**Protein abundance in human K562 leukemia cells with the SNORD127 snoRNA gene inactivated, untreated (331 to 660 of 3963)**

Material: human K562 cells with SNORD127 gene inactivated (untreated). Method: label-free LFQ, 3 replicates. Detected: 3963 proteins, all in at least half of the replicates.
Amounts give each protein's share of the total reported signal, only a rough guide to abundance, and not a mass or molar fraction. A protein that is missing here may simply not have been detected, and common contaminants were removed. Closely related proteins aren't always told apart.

| rank | gene | abundance (%) |
| --- | --- | --- |
| 331 | EIF3I | 0.052 |
| 332 | DLD | 0.052 |
| 333 | MAT2A | 0.052 |
| 334 | YARS1 | 0.052 |
| 335 | PSMB4 | 0.052 |
| 336 | G3BP1 | 0.052 |
| 337 | PSMA7 | 0.051 |
| 338 | HMGA1 | 0.051 |
| 339 | EPRS1 | 0.051 |
| 340 | ANXA2/ANXA2P2 | 0.051 |
| 341 | LRRC59 | 0.05 |
| 342 | RPL34 | 0.05 |
| 343 | VRK3 | 0.05 |
| 344 | PPP2R1A | 0.05 |
| 345 | STEEP1 | 0.05 |
| 346 | ETFA | 0.05 |
| 347 | SLC25A1 | 0.05 |
| 348 | RPLP2 | 0.05 |
| 349 | PRDX3 | 0.05 |
| 350 | PDIA4 | 0.049 |
| 351 | TPT1 | 0.049 |
| 352 | STMN1 | 0.049 |
| 353 | DDX3X | 0.049 |
| 354 | PRPF19 | 0.049 |
| 355 | SRP72 | 0.049 |
| 356 | RPL36 | 0.048 |
| 357 | EEF1D | 0.048 |
| 358 | SHMT2 | 0.048 |
| 359 | TARDBP | 0.048 |
| 360 | RPN1 | 0.048 |
| 361 | CBX3 | 0.048 |
| 362 | HINT1 | 0.048 |
| 363 | PKLR | 0.048 |
| 364 | HDGF | 0.047 |
| 365 | RPS21 | 0.047 |
| 366 | DUT | 0.047 |
| 367 | RPL35A | 0.047 |
| 368 | AK2 | 0.047 |
| 369 | YWHAE | 0.047 |
| 370 | HDAC1 | 0.047 |
| 371 | GOT1 | 0.047 |
| 372 | SLC3A2 | 0.047 |
| 373 | PIK3CB | 0.047 |
| 374 | HADHA | 0.047 |
| 375 | FLNC | 0.047 |
| 376 | PHB1 | 0.046 |
| 377 | TLN1 | 0.046 |
| 378 | EWSR1 | 0.046 |
| 379 | VAPA | 0.046 |
| 380 | SARS1 | 0.046 |
| 381 | LRPPRC | 0.046 |
| 382 | GOT2 | 0.045 |
| 383 | EBP | 0.045 |
| 384 | ACADM | 0.045 |
| 385 | WDR77 | 0.045 |
| 386 | GRHPR | 0.045 |
| 387 | PSAT1 | 0.045 |
| 388 | PPP2CA | 0.045 |
| 389 | PRKCSH | 0.044 |
| 390 | ALDH1A2 | 0.044 |
| 391 | MARS1 | 0.044 |
| 392 | EIF3G | 0.044 |
| 393 | EIF3B | 0.044 |
| 394 | CPSF6 | 0.044 |
| 395 | ETF1 | 0.044 |
| 396 | ST13/ST13P4/ST13P5 | 0.044 |
| 397 | MCM2 | 0.044 |
| 398 | CSNK1A1 | 0.044 |
| 399 | EIF4G1 | 0.044 |
| 400 | UAP1 | 0.044 |
| 401 | MCM5 | 0.044 |
| 402 | ABCE1 | 0.043 |
| 403 | HSP90AB4P | 0.043 |
| 404 | BCCIP | 0.043 |
| 405 | RPL30 | 0.043 |
| 406 | STAT5A | 0.043 |
| 407 | EZR | 0.043 |
| 408 | SFXN1 | 0.043 |
| 409 | DIAPH1 | 0.042 |
| 410 | ACAT2 | 0.042 |
| 411 | OLA1 | 0.042 |
| 412 | BRIX1 | 0.042 |
| 413 | LARP1 | 0.042 |
| 414 | DAZAP1 | 0.042 |
| 415 | ESD | 0.042 |
| 416 | CAPZB | 0.042 |
| 417 | XPO1 | 0.042 |
| 418 | RPN2 | 0.042 |
| 419 | CYCS | 0.042 |
| 420 | RAB7A | 0.042 |
| 421 | UQCRC2 | 0.041 |
| 422 | FKBP1A | 0.041 |
| 423 | KARS1 | 0.041 |
| 424 | TAGLN2 | 0.041 |
| 425 | FERMT3 | 0.041 |
| 426 | EIF4G2 | 0.041 |
| 427 | NAP1L4 | 0.041 |
| 428 | TXNL1 | 0.041 |
| 429 | PRMT1 | 0.04 |
| 430 | RBM14 | 0.04 |
| 431 | ACTL6A | 0.04 |
| 432 | SERPINH1 | 0.04 |
| 433 | LBR | 0.04 |
| 434 | IARS1 | 0.04 |
| 435 | ACAT1 | 0.039 |
| 436 | LUC7L2 | 0.039 |
| 437 | MCM6 | 0.039 |
| 438 | ACO2 | 0.039 |
| 439 | RPS10 | 0.039 |
| 440 | PSMA1 | 0.039 |
| 441 | TRA2B | 0.039 |
| 442 | DDX17 | 0.039 |
| 443 | UBE2V1 | 0.038 |
| 444 | NARS1 | 0.038 |
| 445 | SNRPB/SNRPN | 0.038 |
| 446 | SF1 | 0.038 |
| 447 | FEN1 | 0.038 |
| 448 | RPS15 | 0.038 |
| 449 | SRM | 0.038 |
| 450 | PSMA4 | 0.038 |
| 451 | PRDX4 | 0.038 |
| 452 | DKC1 | 0.038 |
| 453 | ATP5F1C | 0.038 |
| 454 | PNP | 0.038 |
| 455 | RTCB | 0.038 |
| 456 | MIF | 0.038 |
| 457 | SNRPC | 0.038 |
| 458 | GSR | 0.038 |
| 459 | PRMT5 | 0.038 |
| 460 | NPM3 | 0.037 |
| 461 | FLII | 0.037 |
| 462 | EIF2S1 | 0.037 |
| 463 | SAE1 | 0.037 |
| 464 | RHOA | 0.037 |
| 465 | DLAT | 0.037 |
| 466 | MTPN | 0.037 |
| 467 | CORO1C | 0.037 |
| 468 | GLRX3 | 0.037 |
| 469 | CALM3/CALM2/CALM1 | 0.037 |
| 470 | PPIF | 0.037 |
| 471 | CSTB | 0.037 |
| 472 | UBE2N | 0.037 |
| 473 | FKBP4 | 0.037 |
| 474 | SDF2L1 | 0.037 |
| 475 | SNRNP70 | 0.037 |
| 476 | STRAP | 0.036 |
| 477 | TOP1 | 0.036 |
| 478 | HMBS | 0.036 |
| 479 | RSL1D1 | 0.036 |
| 480 | TUBB6 | 0.036 |
| 481 | VCL | 0.036 |
| 482 | ATP5F1D | 0.036 |
| 483 | RCC1 | 0.036 |
| 484 | PSMD5 | 0.036 |
| 485 | MT-CO2 | 0.036 |
| 486 | MAPRE1 | 0.036 |
| 487 | HADHB | 0.036 |
| 488 | DDX1 | 0.036 |
| 489 | CBS | 0.036 |
| 490 | TOP2A | 0.036 |
| 491 | RUVBL2 | 0.036 |
| 492 | RPL36A | 0.036 |
| 493 | SAR1A | 0.036 |
| 494 | WDR1 | 0.035 |
| 495 | SRSF9 | 0.035 |
| 496 | MPP1 | 0.035 |
| 497 | PELP1 | 0.035 |
| 498 | PABPC4 | 0.035 |
| 499 | RAB11B | 0.035 |
| 500 | RRM1 | 0.035 |
| 501 | KRT19 | 0.035 |
| 502 | CAT | 0.034 |
| 503 | MCM3 | 0.034 |
| 504 | ELOC | 0.034 |
| 505 | NOLC1 | 0.034 |
| 506 | CHORDC1 | 0.034 |
| 507 | SF3B3 | 0.034 |
| 508 | HPRT1 | 0.034 |
| 509 | ESYT1 | 0.034 |
| 510 | LAP3 | 0.034 |
| 511 | EIF5 | 0.034 |
| 512 | GSTO1 | 0.034 |
| 513 | EIF3A | 0.034 |
| 514 | RAD23B | 0.034 |
| 515 | PSMB2 | 0.034 |
| 516 | LONP1 | 0.033 |
| 517 | MCM4 | 0.033 |
| 518 | HSPH1 | 0.033 |
| 519 | SERPINB6 | 0.033 |
| 520 | CMBL | 0.033 |
| 521 | SRP14 | 0.033 |
| 522 | BSG | 0.033 |
| 523 | DHX15 | 0.033 |
| 524 | LARS1 | 0.033 |
| 525 | NOP56 | 0.033 |
| 526 | VASP | 0.033 |
| 527 | BLMH | 0.033 |
| 528 | AHNAK | 0.033 |
| 529 | MAP4 | 0.033 |
| 530 | FARSA | 0.033 |
| 531 | TXNDC17 | 0.032 |
| 532 | HYOU1 | 0.032 |
| 533 | DDOST | 0.032 |
| 534 | DECR1 | 0.032 |
| 535 | UBE2D3 | 0.032 |
| 536 | RAC1 | 0.032 |
| 537 | GLUD1 | 0.032 |
| 538 | PSMD14 | 0.032 |
| 539 | HAT1 | 0.032 |
| 540 | NANS | 0.032 |
| 541 | TXNDC5 | 0.032 |
| 542 | PSMD4 | 0.032 |
| 543 | EPB41 | 0.032 |
| 544 | NDUFS1 | 0.031 |
| 545 | ETFB | 0.031 |
| 546 | EIF3K | 0.031 |
| 547 | RALY | 0.031 |
| 548 | THRAP3 | 0.031 |
| 549 | PCMT1 | 0.031 |
| 550 | ATP6V1A | 0.031 |
| 551 | HADH | 0.031 |
| 552 | SPTBN1 | 0.031 |
| 553 | ERP29 | 0.031 |
| 554 | SF3B2 | 0.031 |
| 555 | PDLIM1 | 0.031 |
| 556 | UROD | 0.031 |
| 557 | RARS1 | 0.031 |
| 558 | RBM3 | 0.031 |
| 559 | SSRP1 | 0.031 |
| 560 | NMT1 | 0.031 |
| 561 | CTSC | 0.031 |
| 562 | RNH1 | 0.031 |
| 563 | MAPK1 | 0.03 |
| 564 | YWHAG | 0.03 |
| 565 | YIPF4 | 0.03 |
| 566 | SAFB | 0.03 |
| 567 | QARS1 | 0.03 |
| 568 | EFTUD2 | 0.03 |
| 569 | RTN3 | 0.03 |
| 570 | IMMT | 0.03 |
| 571 | OAT | 0.03 |
| 572 | NUMA1 | 0.03 |
| 573 | PSMB7 | 0.03 |
| 574 | GCN1 | 0.03 |
| 575 | H1-3 | 0.03 |
| 576 | CAPN1 | 0.03 |
| 577 | APRT | 0.03 |
| 578 | SF3A2 | 0.03 |
| 579 | RPL32 | 0.03 |
| 580 | EIF5B | 0.03 |
| 581 | SDHA | 0.029 |
| 582 | RBM8A | 0.029 |
| 583 | PSMD7 | 0.029 |
| 584 | ALDOC | 0.029 |
| 585 | SRSF10 | 0.029 |
| 586 | DDX18 | 0.029 |
| 587 | RBM39 | 0.029 |
| 588 | SLC16A1 | 0.029 |
| 589 | PSMC1 | 0.029 |
| 590 | ALDH4A1 | 0.029 |
| 591 | TFG | 0.029 |
| 592 | BUB3 | 0.029 |
| 593 | SALL2 | 0.029 |
| 594 | YWHAQ | 0.029 |
| 595 | GATD3 | 0.029 |
| 596 | PABPN1 | 0.029 |
| 597 | CZIB | 0.028 |
| 598 | AGK | 0.028 |
| 599 | EMD | 0.028 |
| 600 | WDR12 | 0.028 |
| 601 | EBNA1BP2 | 0.028 |
| 602 | SRRM2 | 0.028 |
| 603 | CAND1 | 0.028 |
| 604 | YES1 | 0.028 |
| 605 | PRPS1 | 0.028 |
| 606 | COMT | 0.028 |
| 607 | CMPK1 | 0.028 |
| 608 | EIF4A3 | 0.028 |
| 609 | EIF3D | 0.028 |
| 610 | COX4I1 | 0.028 |
| 611 | UBQLN1 | 0.028 |
| 612 | DDB1 | 0.027 |
| 613 | ABCF1 | 0.027 |
| 614 | CRTAP | 0.027 |
| 615 | NUDT5 | 0.027 |
| 616 | PPP1CA | 0.027 |
| 617 | PLEKHA5 | 0.027 |
| 618 | MTCH2 | 0.027 |
| 619 | ERH | 0.027 |
| 620 | FAH | 0.027 |
| 621 | PSMD3 | 0.027 |
| 622 | ZFR | 0.027 |
| 623 | REPS1 | 0.027 |
| 624 | PFKP | 0.027 |
| 625 | UTP18 | 0.027 |
| 626 | FARSB | 0.026 |
| 627 | ERCC5 | 0.026 |
| 628 | KIF2C | 0.026 |
| 629 | SNU13 | 0.026 |
| 630 | TIMM44 | 0.026 |
| 631 | EIF4E | 0.026 |
| 632 | AIFM1 | 0.026 |
| 633 | DNAJA1 | 0.026 |
| 634 | SRP9 | 0.026 |
| 635 | UPF1 | 0.026 |
| 636 | NRDC | 0.026 |
| 637 | PSMD1 | 0.026 |
| 638 | SRRM1 | 0.026 |
| 639 | ISYNA1 | 0.026 |
| 640 | SNRPD2 | 0.026 |
| 641 | INCENP | 0.026 |
| 642 | GLO1 | 0.026 |
| 643 | PHGDH | 0.026 |
| 644 | LASP1 | 0.026 |
| 645 | TOMM40 | 0.026 |
| 646 | NPEPPS | 0.026 |
| 647 | AIMP1 | 0.026 |
| 648 | CDC37 | 0.025 |
| 649 | RAD23A | 0.025 |
| 650 | ACSL3 | 0.025 |
| 651 | AP2B1 | 0.025 |
| 652 | SRPK1 | 0.025 |
| 653 | CALU | 0.025 |
| 654 | HNRNPUL2 | 0.025 |
| 655 | SAMSN1 | 0.025 |
| 656 | SEC31A | 0.025 |
| 657 | SF3A1 | 0.025 |
| 658 | CPOX | 0.025 |
| 659 | PPAT | 0.025 |
| 660 | ATP1A1 | 0.025 |